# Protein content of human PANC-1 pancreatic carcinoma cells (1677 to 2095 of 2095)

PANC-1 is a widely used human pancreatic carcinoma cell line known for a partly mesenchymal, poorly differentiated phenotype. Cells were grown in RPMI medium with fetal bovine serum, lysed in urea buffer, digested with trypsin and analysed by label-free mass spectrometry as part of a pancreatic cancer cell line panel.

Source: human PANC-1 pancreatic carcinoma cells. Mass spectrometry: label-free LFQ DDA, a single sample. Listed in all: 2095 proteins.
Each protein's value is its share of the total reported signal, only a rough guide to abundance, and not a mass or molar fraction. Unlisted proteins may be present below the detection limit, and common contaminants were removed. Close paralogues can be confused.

Gene,Name,Share (ppm)
UBQLN2,Ubiquilin-2,27
CARM1,Histone-arginine methyltransferase CARM1,27
CBL,E3 ubiquitin-protein ligase CBL,27
NFKB2,Nuclear factor NF-kappa-B p100 subunit,27
TUBG1/TUBG2,Tubulin gamma-1 chain,27
HEATR1,HEAT repeat-containing protein 1,27
LETM1,Mitochondrial proton/calcium exchanger protein,27
SMARCB1,SWI/SNF-related matrix-associated actin-dependent regulator of chromatin subfamily B member 1,27
GBF1,Golgi-specific brefeldin A-resistance guanine nucleotide exchange factor 1,27
SRPRA,Signal recognition particle receptor subunit alpha,27
GIGYF2,GRB10-interacting GYF protein 2,27
HTATSF1,17S U2 SnRNP complex component HTATSF1,27
TRIP10,Cdc42-interacting protein 4,27
ASPSCR1,Tether containing UBX domain for GLUT4,26
ATP6V1C1,V-type proton ATPase subunit C 1,26
EXOC4,Exocyst complex component 4,26
PPM1F,Protein phosphatase 1F,26
HEBP2,Heme-binding protein 2,26
MRPL17,Large ribosomal subunit protein bL17m,26
APOOL,MICOS complex subunit MIC27,26
NAGK,N-acetyl-D-glucosamine kinase,26
ALDH1B1,"Aldehyde dehydrogenase X, mitochondrial",26
POLDIP2,Polymerase delta-interacting protein 2,26
NDUFS2,"NADH dehydrogenase [ubiquinone] iron-sulfur protein 2, mitochondrial",26
PPP1R2/PPP1R2B,Protein phosphatase inhibitor 2,26
LIPA,Lysosomal acid lipase/cholesteryl ester hydrolase,26
SDF2L1,Stromal cell-derived factor 2-like protein 1,26
ANLN,Anillin,26
UBA5,Ubiquitin-like modifier-activating enzyme 5,26
PPP1R11,E3 ubiquitin-protein ligase PPP1R11,26
NUP133,Nuclear pore complex protein Nup133,25
ASPH,Aspartyl/asparaginyl beta-hydroxylase,25
TAPBP,Tapasin,25
ABI1,Abl interactor 1,25
BCAS2,Pre-mRNA-splicing factor SPF27,25
OGT,UDP-N-acetylglucosamine--peptide N-acetylglucosaminyltransferase 110 kDa subunit,25
SOAT1,Sterol O-acyltransferase 1,25
YES1,Tyrosine-protein kinase Yes,25
GGH,Gamma-glutamyl hydrolase,25
SH3GL1,Endophilin-A2,25
NUP50,Nuclear pore complex protein Nup50,25
CHD4,Chromodomain-helicase-DNA-binding protein 4,25
RRAS,Ras-related protein R-Ras,25
NAT10,RNA cytidine acetyltransferase,25
CUL2,Cullin-2,25
PDCL3,Phosducin-like protein 3,25
TIMM8B,Mitochondrial import inner membrane translocase subunit Tim8 B,24
FAM136A,Protein FAM136A,24
RRP15,RRP15-like protein,24
MRPS27,Small ribosomal subunit protein mS27,24
OCIAD1,OCIA domain-containing protein 1,24
SAMM50,Sorting and assembly machinery component 50 homolog,24
STX7,Syntaxin-7,24
PPP1R8,Nuclear inhibitor of protein phosphatase 1,24
SUSD2,Sushi domain-containing protein 2,24
FAM114A1,Protein NOXP20,24
MSH6,DNA mismatch repair protein Msh6,24
HDDC2,5'-deoxynucleotidase HDDC2,24
SLC2A1,"Solute carrier family 2, facilitated glucose transporter member 1",24
PCK2,"Phosphoenolpyruvate carboxykinase [GTP], mitochondrial",24
ARL1,ADP-ribosylation factor-like protein 1,24
MLEC,Malectin,24
PPIE,Peptidyl-prolyl cis-trans isomerase E,24
TSPAN15,Tetraspanin-15,24
ALDH7A1,Alpha-aminoadipic semialdehyde dehydrogenase,24
PRKAG1,5'-AMP-activated protein kinase subunit gamma-1,24
GAPVD1,GTPase-activating protein and VPS9 domain-containing protein 1,24
SEPHS1,"Selenide, water dikinase 1",24
NUDT19,Acyl-coenzyme A diphosphatase NUDT19,24
DDX47,Probable ATP-dependent RNA helicase DDX47,24
RAB3GAP2,Rab3 GTPase-activating protein non-catalytic subunit,24
MRPS35,Small ribosomal subunit protein mS35,24
TMX1,Thioredoxin-related transmembrane protein 1,24
PGM2,Phosphopentomutase,24
IAH1,Isoamyl acetate-hydrolyzing esterase 1 homolog,24
ACOT9,"Acyl-coenzyme A thioesterase 9, mitochondrial",24
ASL,Argininosuccinate lyase,23
NUP62,Nuclear pore glycoprotein p62,23
ESF1,ESF1 homolog,23
EMG1,Ribosomal RNA small subunit methyltransferase NEP1,23
LACTB,"Serine beta-lactamase-like protein LACTB, mitochondrial",23
DNMT1,DNA (cytosine-5)-methyltransferase 1,23
PMPCB,Mitochondrial-processing peptidase subunit beta,23
NUCB2,Nucleobindin-2,23
PYGL,"Glycogen phosphorylase, liver form",23
SEH1L,Nucleoporin SEH1,23
GGPS1,Geranylgeranyl pyrophosphate synthase,23
RFC4,Replication factor C subunit 4,23
TP53I3,Quinone oxidoreductase PIG3,23
ACSL3,Fatty acid CoA ligase Acsl3,23
MRPL37,Large ribosomal subunit protein mL37,23
GNPNAT1,Glucosamine 6-phosphate N-acetyltransferase,23
ATP6V1B2,"V-type proton ATPase subunit B, brain isoform",23
ATP6V0D1,V-type proton ATPase subunit d 1,23
VAMP7,Vesicle-associated membrane protein 7,22
NHLRC2,NHL repeat-containing protein 2,22
PPP4R2,Serine/threonine-protein phosphatase 4 regulatory subunit 2,22
DOCK7,Dedicator of cytokinesis protein 7,22
CHID1,Chitinase domain-containing protein 1,22
CCDC47,PAT complex subunit CCDC47,22
DCUN1D1,DCN1-like protein 1,22
CSNK2A2,Casein kinase II subunit alpha',22
ACOX1,Peroxisomal acyl-coenzyme A oxidase 1,22
ZMPSTE24,CAAX prenyl protease 1 homolog,22
WASHC5,WASH complex subunit 5,22
LSM12,Protein LSM12,22
NCAPG,Condensin complex subunit 3,22
PRKRA,Interferon-inducible double-stranded RNA-dependent protein kinase activator A,22
RAB34,Ras-related protein Rab-34,22
CASP3,Caspase-3,22
APPL1,DCC-interacting protein 13-alpha,22
MRPS22,Small ribosomal subunit protein mS22,22
MFAP1,Microfibrillar-associated protein 1,22
HSD17B12,Very-long-chain 3-oxoacyl-CoA reductase,22
NCAPH,Condensin complex subunit 2,21
NIP7,60S ribosome subunit biogenesis protein NIP7 homolog,21
ADISSP,Adipose-secreted signaling protein,21
PRKAA1,5'-AMP-activated protein kinase catalytic subunit alpha-1,21
TYMP,Thymidine phosphorylase,21
PPP3R1,Calcineurin subunit B type 1,21
NDUFV2,"NADH dehydrogenase [ubiquinone] flavoprotein 2, mitochondrial",21
SEC61A1,Protein transport protein Sec61 subunit alpha isoform 1,21
UTP14A,U3 small nucleolar RNA-associated protein 14 homolog A,21
CDK5,Cyclin-dependent kinase 5,21
IL18,Interleukin-18,21
BCAT2,"Branched-chain-amino-acid aminotransferase, mitochondrial",21
CAP2,Adenylyl cyclase-associated protein 2,21
RBM34,RNA-binding protein 34,21
PRKAB1,5'-AMP-activated protein kinase subunit beta-1,21
SPCS2,Signal peptidase complex subunit 2,21
AGK,"Acylglycerol kinase, mitochondrial",21
MYO18A,Unconventional myosin-XVIIIa,21
TRIO,Triple functional domain protein,21
NDUFB9,NADH dehydrogenase [ubiquinone] 1 beta subcomplex subunit 9,21
BUD31,Protein BUD31 homolog,21
ARFIP1,Arfaptin-1,21
TMED4,Transmembrane emp24 domain-containing protein 4,21
ABR,Active breakpoint cluster region-related protein,20
NTPCR,Cancer-related nucleoside-triphosphatase,20
C11orf68,UPF0696 protein C11orf68,20
GPKOW,G-patch domain and KOW motifs-containing protein,20
MRPL49,Large ribosomal subunit protein mL49,20
SMARCE1,SWI/SNF-related matrix-associated actin-dependent regulator of chromatin subfamily E member 1,20
ZC3H14,Zinc finger CCCH domain-containing protein 14,20
MPP1,55 kDa erythrocyte membrane protein,20
GCLC,Glutamate--cysteine ligase catalytic subunit,20
CEBPZ,CCAAT/enhancer-binding protein zeta,20
EIF2B4,Translation initiation factor eIF2B subunit delta,20
C12orf57,Protein C10,20
GORASP2,Golgi reassembly-stacking protein 2,20
ARHGEF2,Rho guanine nucleotide exchange factor 2,20
SYAP1,Synapse-associated protein 1,20
MEPCE,7SK snRNA methylphosphate capping enzyme,20
NKAP,NF-kappa-B-activating protein,20
NTMT1,N-terminal Xaa-Pro-Lys N-methyltransferase 1,20
SMARCA1,SWI/SNF-related matrix-associated actin-dependent regulator of chromatin subfamily A member 1,19
STRN,Striatin,19
TRMT6,tRNA (adenine(58)-N(1))-methyltransferase non-catalytic subunit TRM6,19
PYM1,Partner of Y14 and mago,19
UQCR10,Cytochrome b-c1 complex subunit 9,19
ENOPH1,Enolase-phosphatase E1,19
CEP43,Centrosomal protein 43,19
CD99L2,CD99 antigen-like protein 2,19
GTF2B,Transcription initiation factor IIB,19
SRP19,Signal recognition particle 19 kDa protein,19
EIF2B3,Translation initiation factor eIF2B subunit gamma,19
WDR75,WD repeat-containing protein 75,19
CDK2,Cyclin-dependent kinase 2,19
TSR1,Pre-rRNA-processing protein TSR1 homolog,19
TNKS1BP1,182 kDa tankyrase-1-binding protein,19
CWF19L1,CWF19-like protein 1,19
MMAB,Corrinoid adenosyltransferase MMAB,19
CASP7,Caspase-7,19
PTK2,Focal adhesion kinase 1,19
USP39,Ubiquitin carboxyl-terminal hydrolase 39,19
PPM1B,Protein phosphatase 1B,19
PARP4,Protein mono-ADP-ribosyltransferase PARP4,18
ANAPC7,Anaphase-promoting complex subunit 7,18
UBL4A,Ubiquitin-like protein 4A,18
PFKL,"ATP-dependent 6-phosphofructokinase, liver type",18
QNG1,Queuosine 5'-phosphate N-glycosylase/hydrolase,18
RPAP3,RNA polymerase II-associated protein 3,18
MIEN1,Migration and invasion enhancer 1,18
GEMIN5,Gem-associated protein 5,18
RNF2,E3 ubiquitin-protein ligase RING2,18
EIF2B5,Translation initiation factor eIF2B subunit epsilon,18
LSS,Lanosterol synthase,18
TFB1M,"Dimethyladenosine transferase 1, mitochondrial",18
FLOT1,Flotillin-1,18
CIAO2B,Cytosolic iron-sulfur assembly component 2B,18
SGPL1,Sphingosine-1-phosphate lyase 1,18
KLC2,Kinesin light chain 2,18
CLPX,"ATP-dependent clpX-like chaperone, mitochondrial",18
THOC2,THO complex subunit 2,18
AAK1,AP2-associated protein kinase 1,18
ARHGEF1,Rho guanine nucleotide exchange factor 1,18
MRPS9,Small ribosomal subunit protein uS9m,17
NOP2,28S rRNA (cytosine(4447)-C(5))-methyltransferase,17
L3HYPDH,Trans-3-hydroxy-L-proline dehydratase,17
STEAP3,Metalloreductase STEAP3,17
POLR1C,DNA-directed RNA polymerases I and III subunit RPAC1,17
CUL5,Cullin-5,17
TOP2A,DNA topoisomerase 2-alpha,17
TUBA4A,Tubulin alpha-4A chain,17
MRPS34,Small ribosomal subunit protein mS34,17
NDUFA9,"NADH dehydrogenase [ubiquinone] 1 alpha subcomplex subunit 9, mitochondrial",17
GLB1,Beta-galactosidase,17
IRGQ,Immunity-related GTPase family Q protein,17
TXNDC9,Thioredoxin domain-containing protein 9,17
PRPF31,U4/U6 small nuclear ribonucleoprotein Prp31,17
POMP,Proteasome maturation protein,17
EXOC8,Exocyst complex component 8,17
CENPV,Centromere protein V,17
H1-0,Histone H1.0,17
GNA11,Guanine nucleotide-binding protein subunit alpha-11,17
PRKACA,cAMP-dependent protein kinase catalytic subunit alpha,17
PTBP3,Polypyrimidine tract-binding protein 3,17
UQCC1,Ubiquinol-cytochrome c reductase complex assembly factor 1,17
SLC29A1,Equilibrative nucleoside transporter 1,17
DARS2,"Aspartate--tRNA ligase, mitochondrial",16
CAMK2G,Calcium/calmodulin-dependent protein kinase type II subunit gamma,16
MRPS2,Small ribosomal subunit protein uS2m,16
CSNK1A1,Casein kinase I isoform alpha,16
MRPS18B,Small ribosomal subunit protein mS40,16
MRPL45,Large ribosomal subunit protein mL45,16
CCDC86,Coiled-coil domain-containing protein 86,16
CLPP,"ATP-dependent Clp protease proteolytic subunit, mitochondrial",16
RAD23A,UV excision repair protein RAD23 homolog A,16
DLG1,Disks large homolog 1,16
FIP1L1,Pre-mRNA 3'-end-processing factor FIP1,16
HRAS,GTPase HRas,16
RAB18,Ras-related protein Rab-18,16
OCLN,Occludin,16
RNF20,E3 ubiquitin-protein ligase BRE1A,16
PURB,Transcriptional regulator protein Pur-beta,16
ARL6IP5,PRA1 family protein 3,16
NAA25,"N-alpha-acetyltransferase 25, NatB auxiliary subunit",16
MRPL9,Large ribosomal subunit protein bL9m,16
ISY1,Pre-mRNA-splicing factor ISY1 homolog,16
ATG5,Autophagy protein 5,16
PARD6B,Partitioning defective 6 homolog beta,16
ZPR1,Zinc finger protein ZPR1,16
MRPL39,Large ribosomal subunit protein mL39,16
SMARCA5,SWI/SNF-related matrix-associated actin-dependent regulator of chromatin subfamily A member 5,16
ERLIN1,Erlin-1,16
CPOX,"Oxygen-dependent coproporphyrinogen-III oxidase, mitochondrial",16
EVPL,Envoplakin,16
SKIC2,Superkiller complex protein 2,15
PPCS,Phosphopantothenate--cysteine ligase,15
CHLSN,Protein cholesin,15
UBE2O,(E3-independent) E2 ubiquitin-conjugating enzyme,15
PTGES2,Prostaglandin E synthase 2,15
NOL9,Polynucleotide 5'-hydroxyl-kinase NOL9,15
BCAR1,Breast cancer anti-estrogen resistance protein 1,15
MICAL1,[F-actin]-monooxygenase MICAL1,15
RMDN1,Regulator of microtubule dynamics protein 1,15
MRPL4,Large ribosomal subunit protein uL4m,15
NDUFB1,NADH dehydrogenase [ubiquinone] 1 beta subcomplex subunit 1,15
POLR2C,DNA-directed RNA polymerase II subunit RPB3,15
PRCP,Lysosomal Pro-X carboxypeptidase,15
TYMS,Thymidylate synthase,15
CDCP1,CUB domain-containing protein 1,15
NSA2,Ribosome biogenesis protein NSA2 homolog,15
KIF2A,Kinesin-like protein KIF2A,15
LLPH,Protein LLP homolog,15
ALCAM,CD166 antigen,15
NLE1,Notchless protein homolog 1,15
RBM22,Pre-mRNA-splicing factor RBM22,15
ROCK2,Rho-associated protein kinase 2,15
ZC3H4,Zinc finger CCCH domain-containing protein 4,15
XPOT,Exportin-T,15
RTCA,RNA 3'-terminal phosphate cyclase,15
LIG1,DNA ligase 1,14
RACGAP1,Rac GTPase-activating protein 1,14
SH3GLB2,Endophilin-B2,14
CCDC88A,Girdin,14
SH3BP4,SH3 domain-binding protein 4,14
GLA,Alpha-galactosidase A,14
TOM1L1,TOM1-like protein 1,14
GMPPA,Mannose-1-phosphate guanylyltransferase regulatory subunit alpha,14
GNL1,Guanine nucleotide-binding protein-like 1,14
LUZP1,Leucine zipper protein 1,14
IWS1,Protein IWS1 homolog,14
NBN,Nibrin,14
SP100,Nuclear autoantigen Sp-100,14
MRPS6,Small ribosomal subunit protein bS6m,14
NECTIN2,Nectin-2,14
EXOSC1,Exosome complex component CSL4,14
GATAD2B,Transcriptional repressor p66-beta,14
YTHDC1,YTH domain-containing protein 1,14
NDUFB3,NADH dehydrogenase [ubiquinone] 1 beta subcomplex subunit 3,14
UBE2G1,Ubiquitin-conjugating enzyme E2 G1,14
EPN1,Epsin-1,14
THOC1,THO complex subunit 1,14
COMT,Catechol O-methyltransferase,14
ALDH4A1,"Delta-1-pyrroline-5-carboxylate dehydrogenase, mitochondrial",14
SYNPO,Synaptopodin,13
MRPL24,Large ribosomal subunit protein uL24m,13
STAM2,Signal transducing adapter molecule 2,13
BOP1,Ribosome biogenesis protein BOP1,13
UBE3A,Ubiquitin-protein ligase E3A,13
NDUFS7,"NADH dehydrogenase [ubiquinone] iron-sulfur protein 7, mitochondrial",13
SPC24,Kinetochore protein Spc24,13
AKAP8,A-kinase anchor protein 8,13
CASP8,Caspase-8,13
TBC1D15,TBC1 domain family member 15,13
CPSF1,Cleavage and polyadenylation specificity factor subunit 1,13
ATAD3B,ATPase family AAA domain-containing protein 3B,13
DUSP3,Dual specificity protein phosphatase 3,13
MRPL48,Large ribosomal subunit protein mL48,13
UTP15,U3 small nucleolar RNA-associated protein 15 homolog,13
MRPL19,Large ribosomal subunit protein bL19m,13
EMC1,ER membrane protein complex subunit 1,12
MRPL38,Large ribosomal subunit protein mL38,12
NDUFA10,"NADH dehydrogenase [ubiquinone] 1 alpha subcomplex subunit 10, mitochondrial",12
RAB8A,Ras-related protein Rab-8A,12
RAB23,Ras-related protein Rab-23,12
SMARCC1,SWI/SNF complex subunit SMARCC1,12
PUS1,Pseudouridylate synthase 1 homolog,12
SKIC3,Superkiller complex protein 3,12
RIPK1,Receptor-interacting serine/threonine-protein kinase 1,12
HSPA14,Heat shock 70 kDa protein 14,12
ACADSB,"Short/branched chain specific acyl-CoA dehydrogenase, mitochondrial",12
SLC35B2,Adenosine 3'-phospho 5'-phosphosulfate transporter 1,12
VPS37B,Vacuolar protein sorting-associated protein 37B,12
PPFIA1,Liprin-alpha-1,11
SPPL2A,Signal peptide peptidase-like 2A,11
DCTN5,Dynactin subunit 5,11
ATG7,Ubiquitin-like modifier-activating enzyme ATG7,11
IRF2BPL,Probable E3 ubiquitin-protein ligase IRF2BPL,11
GAMT,Guanidinoacetate N-methyltransferase,11
TIMM23/TIMM23B,Mitochondrial import inner membrane translocase subunit Tim23,11
PSPH,Phosphoserine phosphatase,11
SAP30BP,SAP30-binding protein,11
GNL3,Guanine nucleotide-binding protein-like 3,11
PRKACB,cAMP-dependent protein kinase catalytic subunit beta,11
TRNT1,"CCA tRNA nucleotidyltransferase 1, mitochondrial",11
PHACTR4,Phosphatase and actin regulator 4,11
GPD2,"Glycerol-3-phosphate dehydrogenase, mitochondrial",11
NPC1,NPC intracellular cholesterol transporter 1,11
USP24,Ubiquitin carboxyl-terminal hydrolase 24,11
BYSL,Bystin,11
MRPL47,Large ribosomal subunit protein uL29m,10
WDR3,WD repeat-containing protein 3,10
GATD1,Glutamine amidotransferase-like class 1 domain-containing protein 1,10
USP4,Ubiquitin carboxyl-terminal hydrolase 4,10
WDHD1,WD repeat and HMG-box DNA-binding protein 1,10
ASAP2,"Arf-GAP with SH3 domain, ANK repeat and PH domain-containing protein 2",9.9
RAB31,Ras-related protein Rab-31,9.9
CLUH,Clustered mitochondria homolog,9.7
DIMT1,Dimethyladenosine transferase,9.7
DHX29,ATP-dependent RNA helicase DHX29,9.7
SRSF4,Serine/arginine-rich splicing factor 4,9.7
FKBP5,Peptidyl-prolyl cis-trans isomerase FKBP5,9.7
MRPL44,Large ribosomal subunit protein mL44,9.7
MEAK7,MTOR-associated protein MEAK7,9.6
PAPOLA,Poly(A) polymerase alpha,9.5
TGFBI,Transforming growth factor-beta-induced protein ig-h3,9.4
ATP6AP1,V-type proton ATPase subunit S1,9.3
CPD,Carboxypeptidase D,9
MYH10,Myosin-10,8.9
SEC24A,Protein transport protein Sec24A,8.7
ARMC8,Armadillo repeat-containing protein 8,8.7
DCUN1D5,DCN1-like protein 5,8.6
NOL7,U3 small nucleolar RNA-associated protein NOL7,8.6
PPP2R5C,Serine/threonine-protein phosphatase 2A 56 kDa regulatory subunit gamma isoform,8.5
EXOC5,Exocyst complex component 5,8.2
GCA,Grancalcin,8.2
PNPLA2,Patatin-like phospholipase domain-containing protein 2,7.9
PEF1,Peflin,7.8
TSSC4,U5 small nuclear ribonucleoprotein TSSC4,7.7
RTL8C/RTL8A/RTL8B,Retrotransposon Gag-like protein 8C,7.6
PPP2R5E,Serine/threonine-protein phosphatase 2A 56 kDa regulatory subunit epsilon isoform,7.1
POLR1B,DNA-directed RNA polymerase I subunit RPA2,6.9
CSTF3,Cleavage stimulation factor subunit 3,6.9
BCL2L13,Bcl-2-like protein 13,6.8
DPH6,Diphthine--ammonia ligase,6.7
DHX32,Putative pre-mRNA-splicing factor ATP-dependent RNA helicase DHX32,6.7
ASCC1,Activating signal cointegrator 1 complex subunit 1,6.6
ANXA6,Annexin A6,6.6
AK6,Adenylate kinase isoenzyme 6,6.4
HGH1,Protein HGH1 homolog,6.4
ERCC6L,DNA excision repair protein ERCC-6-like,6.4
SIRT2,NAD-dependent protein deacetylase sirtuin-2,6.4
ITGA5,Integrin alpha-5,6.2
CRYBG1,Beta/gamma crystallin domain-containing protein 1,6.2
NDUFB8,"NADH dehydrogenase [ubiquinone] 1 beta subcomplex subunit 8, mitochondrial",6.1
NF2,Merlin,6.1
SSU72,RNA polymerase II subunit A C-terminal domain phosphatase SSU72,6.1
EPHB4/EPHB3,Ephrin type-B receptor 4,5.9
RNASEH2C,Ribonuclease H2 subunit C,5.9
ZNHIT6,Box C/D snoRNA protein 1,5.8
MRPL21,Large ribosomal subunit protein bL21m,5.7
RBMX2,"RNA-binding motif protein, X-linked 2",5.6
NUP188,Nucleoporin NUP188,5.4
GSPT2,Eukaryotic peptide chain release factor GTP-binding subunit ERF3B,5.1
MINPP1,Multiple inositol polyphosphate phosphatase 1,5
SLC26A2,Sulfate transporter,4.9
GGA2,ADP-ribosylation factor-binding protein GGA2,4.8
LGALS8,Galectin-8,4.7
NDUFB6,NADH dehydrogenase [ubiquinone] 1 beta subcomplex subunit 6,4.6
APOO,MICOS complex subunit MIC26,4.4
MAP3K20,Mitogen-activated protein kinase kinase kinase 20,4.4
RHOT1,Mitochondrial Rho GTPase 1,4
YPEL5,Protein yippee-like 5,3.9
CNOT3,CCR4-NOT transcription complex subunit 3,3.9
CDC42EP1,Cdc42 effector protein 1,3.9
VIRMA,Protein virilizer homolog,3.4
C19orf25,UPF0449 protein C19orf25,3.3
EOGT,EGF domain-specific O-linked N-acetylglucosamine transferase,3.3
VPS35L,VPS35 endosomal protein-sorting factor-like,3.3
ANKRD54,Ankyrin repeat domain-containing protein 54,2.5
PHLDA2,Pleckstrin homology-like domain family A member 2,2.4
SDAD1,Protein SDA1 homolog,2.3
ABCC4,ATP-binding cassette sub-family C member 4,1.9
OSBPL11,Oxysterol-binding protein-related protein 11,1.6
OCRL,Inositol polyphosphate 5-phosphatase OCRL,1.4
NBAS,NBAS subunit of NRZ tethering complex,0.96
POGLUT1,Protein O-glucosyltransferase 1,0.72